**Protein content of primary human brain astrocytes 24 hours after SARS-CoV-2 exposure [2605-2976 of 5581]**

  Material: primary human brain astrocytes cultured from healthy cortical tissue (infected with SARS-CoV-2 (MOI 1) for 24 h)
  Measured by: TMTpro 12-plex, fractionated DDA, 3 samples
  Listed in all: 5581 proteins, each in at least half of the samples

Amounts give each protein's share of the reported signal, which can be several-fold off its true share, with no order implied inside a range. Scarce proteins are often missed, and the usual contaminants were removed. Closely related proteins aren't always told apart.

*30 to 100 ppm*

| Symbol | Protein |
| --- | --- |
| AAAS | Aladin |
| ABHD14B | Putative protein-lysine deacylase ABHD14B |
| ABR | Active breakpoint cluster region-related protein |
| ADPRS | ADP-ribosylhydrolase ARH3 |
| ADSL | Adenylosuccinate lyase |
| AGPAT4 | 1-acyl-sn-glycerol-3-phosphate acyltransferase delta |
| AGPAT5 | 1-acyl-sn-glycerol-3-phosphate acyltransferase epsilon |
| ALDOC | Fructose-bisphosphate aldolase C |
| ALG5 | Dolichyl-phosphate beta-glucosyltransferase |
| ANTXR1 | Anthrax toxin receptor 1 |
| AP2S1 | AP-2 complex subunit sigma |
| AP3M1 | AP-3 complex subunit mu-1 |
| APPL1 | DCC-interacting protein 13-alpha |
| ARFGAP2 | ADP-ribosylation factor GTPase-activating protein 2 |
| ARHGAP17 | Rho GTPase-activating protein 17 |
| ARL3 | ADP-ribosylation factor-like protein 3 |
| ARMC1 | Armadillo repeat-containing protein 1 |
| ATP5MF | ATP synthase F(0) complex subunit f, mitochondrial |
| BAG3 | BAG family molecular chaperone regulator 3 |
| BAX | Apoptosis regulator BAX |
| BCAS2 | Pre-mRNA-splicing factor SPF27 |
| BCKDK | Branched-chain alpha-ketoacid dehydrogenase kinase |
| BCL2L1 | Bcl-2-like protein 1 |
| BCS1L | Mitochondrial chaperone BCS1 |
| BIN1 | Myc box-dependent-interacting protein 1 |
| BMS1 | Ribosome biogenesis protein BMS1 homolog |
| BNIP3 | BCL2/adenovirus E1B 19 kDa protein-interacting protein 3 |
| BOP1 | Ribosome biogenesis protein BOP1 |
| BRD2 | Bromodomain-containing protein 2 |
| BRI3BP | BRI3-binding protein |
| BRIX1 | Ribosome biogenesis protein BRX1 homolog |
| BTN2A1 | Butyrophilin subfamily 2 member A1 |
| CARM1 | Histone-arginine methyltransferase CARM1 |
| CAV2 | Caveolin-2 |
| CAVIN2 | Caveolae-associated protein 2 |
| CC2D1A | Coiled-coil and C2 domain-containing protein 1A |
| CCDC127 | Coiled-coil domain-containing protein 127 |
| CCDC178 | Coiled-coil domain-containing protein 178 |
| CCDC90B | Coiled-coil domain-containing protein 90B, mitochondrial |
| CCL2 | C-C motif chemokine 2 |
| CCS | Copper chaperone for superoxide dismutase |
| CD2BP2 | CD2 antigen cytoplasmic tail-binding protein 2 |
| CD82 | CD82 antigen |
| CEBPB | CCAAT/enhancer-binding protein beta |
| CELF1 | CUGBP Elav-like family member 1 |
| CEP131 | Centrosomal protein of 131 kDa |
| CETN2 | Centrin-2 |
| CHAMP1 | Chromosome alignment-maintaining phosphoprotein 1 |
| CHORDC1 | Cysteine and histidine-rich domain-containing protein 1 |
| CHPF | Chondroitin sulfate synthase 2 |
| CLIP2 | CAP-Gly domain-containing linker protein 2 |
| CLPTM1L | Lipid scramblase CLPTM1L |
| CLUH | Clustered mitochondria protein homolog |
| CNOT2 | CCR4-NOT transcription complex subunit 2 |
| COA1 | Cytochrome c oxidase assembly factor 1 homolog |
| COA3 | Cytochrome c oxidase assembly factor 3 homolog, mitochondrial |
| COG4 | Conserved oligomeric Golgi complex subunit 4 |
| CPNE2 | Copine-2 |
| CPQ | Carboxypeptidase Q |
| CPSF2 | Cleavage and polyadenylation specificity factor subunit 2 |
| CREB1 | Cyclic AMP-responsive element-binding protein 1 |
| CRNKL1 | Crooked neck-like protein 1 |
| CROT | Peroxisomal carnitine O-octanoyltransferase |
| CSNK1D | Casein kinase I isoform delta |
| CTHRC1 | Collagen triple helix repeat-containing protein 1 |
| CTPS1 | CTP synthase 1 |
| CTSF | Cathepsin F |
| CYBC1 | Cytochrome b-245 chaperone 1 |
| CYP1B1 | Cytochrome P450 1B1 |
| CZIB | CXXC motif containing zinc binding protein |
| DCAKD | Dephospho-CoA kinase domain-containing protein |
| DCTN4 | Dynactin subunit 4 |
| DDB2 | DNA damage-binding protein 2 |
| DDX54 | ATP-dependent RNA helicase DDX54 |
| DDX56 | Probable ATP-dependent RNA helicase DDX56 |
| DEGS1 | Sphingolipid delta(4)-desaturase DES1 |
| DES | Desmin |
| DFFA | DNA fragmentation factor subunit alpha |
| DHODH | Dihydroorotate dehydrogenase (quinone), mitochondrial |
| DIAPH2 | Protein diaphanous homolog 2 |
| DIDO1 | Death-inducer obliterator 1 |
| DLGAP4 | Disks large-associated protein 4 |
| DNAJC16 | DnaJ homolog subfamily C member 16 |
| DNTTIP2 | Deoxynucleotidyltransferase terminal-interacting protein 2 |
| DPP4 | Dipeptidyl peptidase 4 |
| DRG2 | Developmentally-regulated GTP-binding protein 2 |
| DUSP3 | Dual specificity protein phosphatase 3 |
| EFEMP2 | EGF-containing fibulin-like extracellular matrix protein 2 |
| EFNB1 | Ephrin-B1 |
| EFR3A | Protein EFR3 homolog A |
| EI24 | Etoposide-induced protein 2.4 homolog |
| EIF2AK4 | eIF-2-alpha kinase GCN2 |
| EIF2B2 | Translation initiation factor eIF2B subunit beta |
| EIF2B3 | Translation initiation factor eIF2B subunit gamma |
| ELMO2 | Engulfment and cell motility protein 2 |
| ELOA | Elongin-A |
| EPM2AIP1 | EPM2A-interacting protein 1 |
| EPN2 | Epsin-2 |
| ERG28 | Ergosterol biosynthetic protein 28 homolog |
| ERGIC2 | Endoplasmic reticulum-Golgi intermediate compartment protein 2 |
| ERMP1 | Endoplasmic reticulum metallopeptidase 1 |
| ETV6 | Transcription factor ETV6 |
| EXD2 | Exonuclease 3'-5' domain-containing protein 2 |
| EXOC2 | Exocyst complex component 2 |
| EXOC5 | Exocyst complex component 5 |
| EXOC6B | Exocyst complex component 6B |
| EXOC8 | Exocyst complex component 8 |
| EXOSC1 | Exosome complex component CSL4 |
| EXOSC7 | Exosome complex component RRP42 |
| FAM177A1 | Protein FAM177A1 |
| FAM98A | Protein FAM98A |
| FBLN1 | Fibulin-1 |
| FCGRT | IgG receptor FcRn large subunit p51 |
| FMNL2 | Formin-like protein 2 |
| GALE | UDP-glucose 4-epimerase |
| GALNT5 | Polypeptide N-acetylgalactosaminyltransferase 5 |
| GAS6 | Growth arrest-specific protein 6 |
| GATAD2B | Transcriptional repressor p66-beta |
| GDAP1 | Ganglioside-induced differentiation-associated protein 1 |
| GDE1 | Glycerophosphodiester phosphodiesterase 1 |
| GGPS1 | Geranylgeranyl pyrophosphate synthase |
| GGT7 | Glutathione hydrolase 7 |
| GLRX5 | Glutaredoxin-related protein 5, mitochondrial |
| GLYR1 | Cytokine-like nuclear factor N-PAC |
| GNB2 | Guanine nucleotide-binding protein G(I)/G(S)/G(T) subunit beta-2 |
| GNPAT | Dihydroxyacetone phosphate acyltransferase |
| GOLGA7 | Golgin subfamily A member 7 |
| GOLGA8R | Golgin subfamily A member 8R |
| GOLT1B | Vesicle transport protein GOT1B |
| GOSR2 | Golgi SNAP receptor complex member 2 |
| GPAA1 | GPI-anchor transamidase component GPAA1 |
| GPR107 | Protein GPR107 |
| GPT2 | Alanine aminotransferase 2 |
| GTF2E1 | General transcription factor IIE subunit 1 |
| GTF3C1 | General transcription factor 3C polypeptide 1 |
| GTF3C4 | General transcription factor 3C polypeptide 4 |
| HCCS | Holocytochrome c-type synthase |
| HMOX1 | Heme oxygenase 1 |
| HOOK3 | Protein Hook homolog 3 |
| IDS | Iduronate 2-sulfatase |
| IFIT5 | Interferon-induced protein with tetratricopeptide repeats 5 |
| INTS1 | Integrator complex subunit 1 |
| INTS13 | Integrator complex subunit 13 |
| IRF2BPL | Probable E3 ubiquitin-protein ligase IRF2BPL |
| ISOC2 | Isochorismatase domain-containing protein 2 |
| ISY1 | Pre-mRNA-splicing factor ISY1 homolog |
| ITGA1 | Integrin alpha-1 |
| KDM3B | Lysine-specific demethylase 3B |
| KIAA0319L | Dyslexia-associated protein KIAA0319-like protein |
| KPNA1 | Importin subunit alpha-5 |
| KPNA3 | Importin subunit alpha-4 |
| LACTB2 | Endoribonuclease LACTB2 |
| LAMC3 | Laminin subunit gamma-3 |
| LAMTOR2 | Ragulator complex protein LAMTOR2 |
| LARP4 | La-related protein 4 |
| LDAH | Lipid droplet-associated hydrolase |
| LDLR | Low-density lipoprotein receptor |
| LOX | Protein-lysine 6-oxidase |
| LOXL3 | Lysyl oxidase homolog 3 |
| LRRFIP1 | Leucine-rich repeat flightless-interacting protein 1 |
| LYPLA1 | Acyl-protein thioesterase 1 |
| LYRM4 | LYR motif-containing protein 4 |
| MAD2L1 | Mitotic spindle assembly checkpoint protein MAD2A |
| MAN1A1 | Mannosyl-oligosaccharide 1,2-alpha-mannosidase IA |
| MAN1A2 | Mannosyl-oligosaccharide 1,2-alpha-mannosidase IB |
| MAP1LC3A | Microtubule-associated protein 1 light chain 3 alpha |
| MAP1S | Microtubule-associated protein 1S |
| MAP2K4 | Dual specificity mitogen-activated protein kinase kinase 4 |
| MARCHF5 | E3 ubiquitin-protein ligase MARCHF5 |
| MBLAC2 | Acyl-coenzyme A thioesterase MBLAC2 |
| MCTS1 | Malignant T-cell-amplified sequence 1 |
| MEMO1 | Protein MEMO1 |
| MEST | Mesoderm-specific transcript homolog protein |
| METTL3 | N(6)-adenosine-methyltransferase catalytic subunit METTL3 |
| MFN1 | Mitofusin-1 |
| MGRN1 | E3 ubiquitin-protein ligase MGRN1 |
| MGST2 | Microsomal glutathione S-transferase 2 |
| MIDEAS | Mitotic deacetylase-associated SANT domain protein |
| MKRN2 | E3 ubiquitin-protein ligase makorin-2 |
| MMS19 | MMS19 nucleotide excision repair protein homolog |
| MOXD1 | DBH-like monooxygenase protein 1 |
| MPC2 | Mitochondrial pyruvate carrier 2 |
| MRPL22 | Large ribosomal subunit protein uL22m |
| MRPL27 | Large ribosomal subunit protein bL27m |
| MRPL4 | Large ribosomal subunit protein uL4m |
| MRPL41 | Large ribosomal subunit protein mL41 |
| MRPL47 | Large ribosomal subunit protein uL29m |
| MRPS15 | Small ribosomal subunit protein uS15m |
| MRPS18A | Large ribosomal subunit protein mL66 |
| MRPS25 | Small ribosomal subunit protein mS25 |
| MRRF | Ribosome-recycling factor, mitochondrial |
| MSH2 | DNA mismatch repair protein Msh2 |
| MT-ATP6 | ATP synthase F(0) complex subunit a |
| MT2A | Metallothionein-2 |
| MTCH1 | Mitochondrial carrier homolog 1 |
| MTOR | Serine/threonine-protein kinase mTOR |
| MTRES1 | Mitochondrial transcription rescue factor 1 |
| MYG1 | MYG1 exonuclease |
| MYH6 | Myosin-6 |
| MYO1E | Unconventional myosin-Ie |
| NAA10 | N-alpha-acetyltransferase 10 |
| NCBP3 | Nuclear cap-binding protein subunit 3 |
| NCK1 | SH2/SH3 adapter protein NCK1 |
| NCOR2 | Nuclear receptor corepressor 2 |
| NCS1 | Neuronal calcium sensor 1 |
| NDUFAF7 | Protein arginine methyltransferase NDUFAF7, mitochondrial |
| NDUFS4 | NADH dehydrogenase [ubiquinone] iron-sulfur protein 4, mitochondrial |
| NEFM | Neurofilament medium polypeptide |
| NFASC | Neurofascin |
| NHERF2 | Na(+)/H(+) exchange regulatory cofactor NHE-RF2 |
| NIF3L1 | NIF3-like protein 1 |
| NKRF | NF-kappa-B-repressing factor |
| NME4 | Nucleoside diphosphate kinase, mitochondrial |
| NOL9 | Polynucleotide 5'-hydroxyl-kinase NOL9 |
| NOTCH2 | Neurogenic locus notch homolog protein 2 |
| NOVA2 | RNA-binding protein Nova-2 |
| NT5C | 5'(3')-deoxyribonucleotidase, cytosolic type |
| NT5C3A | Cytosolic 5'-nucleotidase 3A |
| NUP188 | Nucleoporin NUP188 |
| NUP37 | Nucleoporin Nup37 |
| NUP58 | Nucleoporin p58/p45 |
| OAS1 | 2'-5'-oligoadenylate synthase 1 |
| OASL | 2'-5'-oligoadenylate synthase-like protein |
| PACS1 | Phosphofurin acidic cluster sorting protein 1 |
| PAPSS2 | Bifunctional 3'-phosphoadenosine 5'-phosphosulfate synthase 2 |
| PARN | Poly(A)-specific ribonuclease PARN |
| PCBD1 | Pterin-4-alpha-carbinolamine dehydratase |
| PDXDC1 | Pyridoxal-dependent decarboxylase domain-containing protein 1 |
| PFAS | Phosphoribosylformylglycinamidine synthase |
| PFDN1 | Prefoldin subunit 1 |
| PGM2L1 | Glucose 1,6-bisphosphate synthase |
| PHIP | PH-interacting protein |
| PHLDB2 | Pleckstrin homology-like domain family B member 2 |
| PIGK | GPI-anchor transamidase |
| PIN1 | Peptidyl-prolyl cis-trans isomerase NIMA-interacting 1 |
| PLCD1 | 1-phosphatidylinositol 4,5-bisphosphate phosphodiesterase delta-1 |
| PLCG1 | 1-phosphatidylinositol 4,5-bisphosphate phosphodiesterase gamma-1 |
| POLR1C | DNA-directed RNA polymerases I and III subunit RPAC1 |
| POLR1E | DNA-directed RNA polymerase I subunit RPA49 |
| POSTN | Periostin |
| PPL | Periplakin |
| PPP4R2 | Serine/threonine-protein phosphatase 4 regulatory subunit 2 |
| PPP4R3A | Serine/threonine-protein phosphatase 4 regulatory subunit 3A |
| PPP6R3 | Serine/threonine-protein phosphatase 6 regulatory subunit 3 |
| PRSS23 | Serine protease 23 |
| PSMB10 | Proteasome subunit beta type-10 |
| PTBP3 | Polypyrimidine tract-binding protein 3 |
| PTDSS1 | Phosphatidylserine synthase 1 |
| PTPN12 | Tyrosine-protein phosphatase non-receptor type 12 |
| PTPN2 | Tyrosine-protein phosphatase non-receptor type 2 |
| PYM1 | Partner of Y14 and mago |
| RAB24 | Ras-related protein Rab-24 |
| RAB27A | Ras-related protein Rab-27A |
| RAB4A | Ras-related protein Rab-4A |
| RABGAP1 | Rab GTPase-activating protein 1 |
| RAD21 | Double-strand-break repair protein rad21 homolog |
| RAD23A | UV excision repair protein RAD23 homolog A |
| RANBP3 | Ran-binding protein 3 |
| RBFOX2 | RNA binding protein fox-1 homolog 2 |
| RBM22 | Pre-mRNA-splicing factor RBM22 |
| RBM42 | RNA-binding protein 42 |
| RBMS1 | RNA-binding motif, single-stranded-interacting protein 1 |
| RBMXL1 | RNA binding motif protein, X-linked-like-1 |
| RBPMS | RNA-binding protein with multiple splicing |
| RBX1 | E3 ubiquitin-protein ligase RBX1 |
| RCL1 | RNA 3'-terminal phosphate cyclase-like protein |
| RETREG3 | Reticulophagy regulator 3 |
| RFC2 | Replication factor C subunit 2 |
| RIC8A | Chaperone Ric-8A |
| RINT1 | RAD50-interacting protein 1 |
| RPRD1B | Regulation of nuclear pre-mRNA domain-containing protein 1B |
| RRAGA | Ras-related GTP-binding protein A |
| RSPRY1 | RING finger and SPRY domain-containing protein 1 |
| RTF1 | RNA polymerase-associated protein RTF1 homolog |
| RWDD1 | RWD domain-containing protein 1 |
| SAA1 | Serum amyloid A-1 protein |
| SACS | Sacsin |
| SEC24A | Protein transport protein Sec24A |
| SELENBP1 | Methanethiol oxidase |
| SEPTIN5 | Septin-5 |
| SF3B4 | Splicing factor 3B subunit 4 |
| SH3BP1 | SH3 domain-binding protein 1 |
| SHC1 | SHC-transforming protein 1 |
| SKIC2 | Superkiller complex protein 2 |
| SLC12A2 | Solute carrier family 12 member 2 |
| SLC15A4 | Solute carrier family 15 member 4 |
| SLC1A5 | Neutral amino acid transporter B(0) |
| SLC25A22 | Mitochondrial glutamate carrier 1 |
| SLC26A2 | Sulfate transporter |
| SLC27A1 | Long-chain fatty acid transport protein 1 |
| SLC30A1 | Proton-coupled zinc antiporter SLC30A1 |
| SLC33A1 | Acetyl-coenzyme A transporter 1 |
| SLC35A4 | SLC35A4 upstream open reading frame protein |
| SLC44A1 | Choline transporter-like protein 1 |
| SLC7A1 | High affinity cationic amino acid transporter 1 |
| SMARCA1 | SWI/SNF-related matrix-associated actin-dependent regulator of chromatin subfamily A member 1 |
| SMARCA2 | SWI/SNF-related matrix-associated actin-dependent regulator of chromatin subfamily A member 2 |
| SMARCD2 | SWI/SNF-related matrix-associated actin-dependent regulator of chromatin subfamily D member 2 |
| SMC2 | Structural maintenance of chromosomes protein 2 |
| SMC6 | Structural maintenance of chromosomes protein 6 |
| SNAP29 | Synaptosomal-associated protein 29 |
| SNX4 | Sorting nexin-4 |
| SNX9 | Sorting nexin-9 |
| SORBS1 | Sorbin and SH3 domain-containing protein 1 |
| SPATS2 | Spermatogenesis-associated serine-rich protein 2 |
| SPG7 | Mitochondrial inner membrane m-AAA protease component paraplegin |
| SPR | Sepiapterin reductase |
| SPRYD7 | SPRY domain-containing protein 7 |
| SRM | Spermidine synthase |
| SRPK1 | SRSF protein kinase 1 |
| SRPK2 | SRSF protein kinase 2 |
| SSR3 | Translocon-associated protein subunit gamma |
| SSU72 | RNA polymerase II subunit A C-terminal domain phosphatase SSU72 |
| STAG2 | Cohesin subunit SA-2 |
| STK24 | Serine/threonine-protein kinase 24 |
| STX8 | Syntaxin-8 |
| SUMO2 | Small ubiquitin-related modifier 2 |
| SUMO4 | Small ubiquitin-related modifier 4 |
| SYAP1 | Synapse-associated protein 1 |
| SYVN1 | E3 ubiquitin-protein ligase synoviolin |
| TASOR | Protein TASOR |
| TCEAL3 | Transcription elongation factor A protein-like 3 |
| TEX264 | Testis-expressed protein 264 |
| TFIP11 | Tuftelin-interacting protein 11 |
| TGFBR1 | TGF-beta receptor type-1 |
| TGOLN2 | Trans-Golgi network integral membrane protein 2 |
| THOC3 | THO complex subunit 3 |
| THOC5 | THO complex subunit 5 |
| TIPRL | TIP41-like protein |
| TJP2 | Tight junction protein 2 |
| TMCO1 | Calcium load-activated calcium channel |
| TMED1 | Transmembrane emp24 domain-containing protein 1 |
| TMEM167A | Protein kish-A |
| TMEM192 | Transmembrane protein 192 |
| TMEM63B | Mechanosensitive cation channel TMEM63B |
| TMLHE | Trimethyllysine dioxygenase, mitochondrial |
| TOM1 | Target of Myb1 membrane trafficking protein |
| TOR1A | Torsin-1A |
| TRAPPC8 | Trafficking protein particle complex subunit 8 |
| TRIM56 | E3 ubiquitin-protein ligase TRIM56 |
| TRIQK | Triple QxxK/R motif-containing protein |
| TRMT6 | tRNA (adenine(58)-N(1))-methyltransferase non-catalytic subunit TRM6 |
| TSPAN3 | Tetraspanin-3 |
| TTN | Titin |
| TVP23C | Golgi apparatus membrane protein TVP23 homolog C |
| TXNRD2 | Thioredoxin reductase 2, mitochondrial |
| TYMP | Thymidine phosphorylase |
| UBFD1 | Ubiquitin domain-containing protein UBFD1 |
| UBL5 | Ubiquitin-like protein 5 |
| UBXN1 | UBX domain-containing protein 1 |
| UBXN6 | UBX domain-containing protein 6 |
| UMPS | Uridine 5'-monophosphate synthase |
| UQCR10 | Cytochrome b-c1 complex subunit 9 |
| USE1 | Vesicle transport protein USE1 |
| UTP15 | U3 small nucleolar RNA-associated protein 15 homolog |
| VAC14 | Protein VAC14 homolog |
| VKORC1L1 | Vitamin K epoxide reductase complex subunit 1-like protein 1 |
| VPS13A | Intermembrane lipid transfer protein VPS13A |
| VPS28 | Vacuolar protein sorting-associated protein 28 homolog |
| VPS33A | Vacuolar protein sorting-associated protein 33A |
| VRK1 | Serine/threonine-protein kinase VRK1 |
| VWDE | von Willebrand factor D and EGF domain-containing protein |
| WASHC5 | WASH complex subunit 5 |
| WDR36 | WD repeat-containing protein 36 |
| WDR5 | WD repeat-containing protein 5 |
| WDR75 | WD repeat-containing protein 75 |
| WDR77 | Methylosome protein WDR77 |
| YBX3 | Y-box-binding protein 3 |
| YIPF5 | Protein YIPF5 |
| ZC3H13 | Zinc finger CCCH domain-containing protein 13 |
| ZC3H15 | Zinc finger CCCH domain-containing protein 15 |
| ZMAT2 | Zinc finger matrin-type protein 2 |